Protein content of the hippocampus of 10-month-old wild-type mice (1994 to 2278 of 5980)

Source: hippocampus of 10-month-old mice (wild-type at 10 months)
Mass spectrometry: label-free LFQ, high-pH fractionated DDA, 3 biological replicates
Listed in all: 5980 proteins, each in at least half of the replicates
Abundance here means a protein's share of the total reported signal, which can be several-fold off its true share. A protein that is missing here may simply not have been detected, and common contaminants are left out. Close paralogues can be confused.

Nln: 38 ppm; Sdcbp: 38 ppm; Wdr48: 38 ppm; Tpm4: 38 ppm; Cpm: 38 ppm; Acsl4: 38 ppm; Tfg: 38 ppm; Etf1: 38 ppm; Erh: 38 ppm.
Tinagl1: 38 ppm; Mrpl12: 38 ppm; Ksr1: 38 ppm; Grm7: 38 ppm; Tmem132b: 38 ppm; Kpna1: 38 ppm; Hmgcs1: 38 ppm; Fxr1: 38 ppm; Amer2: 38 ppm.
Tmpo: 38 ppm; Mtx1: 37 ppm; Agpat3: 37 ppm; Clybl: 37 ppm; Eif2s2: 37 ppm; Scg2: 37 ppm; Cdc42bpa: 37 ppm; Mpc1: 37 ppm; D430041D05Rik: 37 ppm.
Dgkh: 37 ppm; Pde4d: 37 ppm; Arhgap32: 37 ppm; Aldh18a1: 37 ppm; Psmd4: 37 ppm; Cpt1c: 37 ppm; Map6d1: 37 ppm; Slc44a2: 37 ppm; Dnajc13: 37 ppm.
Nudt21: 37 ppm; Scp2: 37 ppm; S100a1: 37 ppm; Uba6: 37 ppm; Pcyox1l: 37 ppm; Pdap1: 37 ppm; Osbpl8: 37 ppm; Kifbp: 36 ppm; Gtf2i: 36 ppm.
Tmem33: 36 ppm; Nedd4: 36 ppm; Akt3: 36 ppm; Fmnl2: 36 ppm; Syt12: 36 ppm; Acadm: 36 ppm; Brinp1: 36 ppm; Snrpd1: 36 ppm; Ttll12: 36 ppm.
Camkk1: 36 ppm; Slc25a51: 36 ppm; Eci2: 36 ppm; Rbbp9: 36 ppm; Prkag2: 36 ppm; Nol3: 36 ppm; Tmx2: 36 ppm; Arhgef6: 36 ppm; Kiaa1549: 36 ppm.
Ocrl: 36 ppm; Pdpk1: 36 ppm; Ppm1f: 36 ppm; Sms: 36 ppm; Ppp6r2: 36 ppm; Lrrc4b: 36 ppm; Api5: 36 ppm; Bclaf1: 36 ppm; Hmgcl: 35 ppm.
Wnk2: 35 ppm; Gaa: 35 ppm; Poldip2: 35 ppm; Fbxo21: 35 ppm; Dhodh: 35 ppm; Vat1l: 35 ppm; Prrc2c: 35 ppm; Ppp2r5a: 35 ppm; H2bu2/H2bc26/H2bc21: 35 ppm.
Gclc: 35 ppm; Cdk17: 35 ppm; Pola1: 35 ppm; Sarnp: 35 ppm; Rin1: 35 ppm; Stam: 35 ppm; Thnsl1: 35 ppm; Rptor: 35 ppm; Plcxd3: 35 ppm.
Nmral1: 34 ppm; Dnaja3: 34 ppm; Eif3k: 34 ppm; Hmgn3: 34 ppm; Luzp1: 34 ppm; Trim32: 34 ppm; Eif4e: 34 ppm; Ca4: 34 ppm; Rcc2: 34 ppm.
Scn1b: 34 ppm; Gstm7: 34 ppm; Neo1: 34 ppm; Guk1: 34 ppm; Prmt5: 34 ppm; Manf: 34 ppm; Mat2b: 34 ppm; Edc4: 34 ppm; Ppp2r5c: 34 ppm.
Dcakd: 34 ppm; Nme3: 34 ppm; Dynll1: 34 ppm; Mlec: 34 ppm; Nova2: 34 ppm; Chtop: 34 ppm; Cpt2: 34 ppm; Map7d1: 34 ppm; Btbd8: 34 ppm.
S100b: 34 ppm; Srsf2: 34 ppm; Tfam: 33 ppm; Kcnd2: 33 ppm; Rdh14: 33 ppm; Rpl34: 33 ppm; Rps21: 33 ppm; Nid1: 33 ppm; Wdr44: 33 ppm.
Eri3: 33 ppm; Dmwd: 33 ppm; Plxnb2: 33 ppm; Strip1: 33 ppm; Rmdn3: 33 ppm; Trim9: 33 ppm; Eif3i: 33 ppm; Pcyt2: 33 ppm; Kctd17: 33 ppm.
Nae1: 33 ppm; Dgki: 33 ppm; Vps11: 33 ppm; Rab11fip5: 33 ppm; Ckm: 33 ppm; Tsg101: 33 ppm; Stub1: 33 ppm; Scfd1: 33 ppm; Tpd52: 33 ppm.
U2af1: 33 ppm; Mob4: 33 ppm; Lgi3: 33 ppm; Ube2i: 33 ppm; Mark3: 33 ppm; Pabpc4: 33 ppm; Ptbp1: 33 ppm; Fbl: 33 ppm; Ppp4r3b: 33 ppm.
Fxr2: 33 ppm; Snta1: 33 ppm; Dazap1: 33 ppm; Avl9: 33 ppm; Ppp1r1b: 33 ppm; Fam98b: 32 ppm; Xpo5: 32 ppm; Arhgef12: 32 ppm; Mapk8ip3: 32 ppm.
Vbp1: 32 ppm; Rps29: 32 ppm; Arhgap23: 32 ppm; Tomm7: 32 ppm; Rbm3: 32 ppm; Sec23b: 32 ppm; Wipi2: 32 ppm; Tnpo1: 32 ppm; Srrt: 32 ppm.
Rab8a: 32 ppm; Psmd7: 32 ppm; Nipsnap3b: 32 ppm; Map7: 32 ppm; Bltp3b: 32 ppm; Tsr2: 32 ppm; Syt3: 32 ppm; Psme2: 32 ppm; Tmem11: 32 ppm.
Gng13: 32 ppm; Elp1: 32 ppm; Ago2: 32 ppm; Tanc1: 32 ppm; Smc3: 32 ppm; Parp1: 32 ppm; Plppr2: 32 ppm; Trappc3: 31 ppm; Mon2: 31 ppm.
Tubgcp3: 31 ppm; L2hgdh: 31 ppm; Slc25a27: 31 ppm; Sdr39u1: 31 ppm; Atp9a: 31 ppm; Gabrb3: 31 ppm; Cad: 31 ppm; Dgke: 31 ppm; Chchd2: 31 ppm.
Mlc1: 31 ppm; Acin1: 31 ppm; Eif3j1: 31 ppm; Ppp1r2: 31 ppm; Krt18: 31 ppm; Armc10: 31 ppm; Slc25a20: 31 ppm; Thumpd1: 31 ppm; Dagla: 31 ppm.
Abl2: 31 ppm; Pdk1: 31 ppm; Nit2: 31 ppm; Cyb5a: 31 ppm; Gng5: 31 ppm; Psmd9: 31 ppm; Tjp2: 31 ppm; Reps1: 31 ppm; Vps18: 31 ppm.
Man2c1: 31 ppm; Itsn2: 31 ppm; Ppp1r12a: 31 ppm; Slc25a10: 31 ppm; Gss: 30 ppm; Appl2: 30 ppm; Tcea1: 30 ppm; Adprh: 30 ppm; Mtatp6: 30 ppm.
Sar1b: 30 ppm; Chd4: 30 ppm; Rasa3: 30 ppm; Elavl3: 30 ppm; Wdr77: 30 ppm; Rabl6: 30 ppm; Kif3b: 30 ppm; Pgrmc2: 30 ppm; Lyrm4: 30 ppm.
Dynlt3: 30 ppm; Tmed9: 30 ppm; Syne3: 30 ppm; Taok1: 30 ppm; Atpaf1: 30 ppm; Enoph1: 30 ppm; Acss1: 30 ppm; Nploc4: 30 ppm; Ptpre: 29 ppm.
Ccdc47: 29 ppm; Adissp: 29 ppm; Emd: 29 ppm; Kcna2: 29 ppm; Vps4a: 29 ppm; Begain: 29 ppm; Arl8b: 29 ppm; Homer2: 29 ppm; Srpk2: 29 ppm.
Gcdh: 29 ppm; Iqgap1: 29 ppm; Tnpo2: 29 ppm; Fyn: 29 ppm; Gpt: 29 ppm; Echdc1: 29 ppm; Tbcd: 29 ppm; Pgam5: 29 ppm; Capza1: 29 ppm.
Tial1: 29 ppm; Gmppa: 29 ppm; Sec61a1: 29 ppm; Nudt2: 29 ppm; Sh3bgrl2: 29 ppm; Eif2a: 29 ppm; Msra: 29 ppm; Rap2a: 29 ppm; Pdcd5: 29 ppm.
Aip: 29 ppm; Eipr1: 29 ppm; Atl3: 29 ppm; Nav1: 28 ppm; Coro2a: 28 ppm; Cpsf6: 28 ppm; Hsd17b11: 28 ppm; Snx6: 28 ppm; Fahd1: 28 ppm.
Sarm1: 28 ppm; Nit1: 28 ppm; Ankfy1: 28 ppm; Raly: 28 ppm; Cryl1: 28 ppm; Eml2: 28 ppm.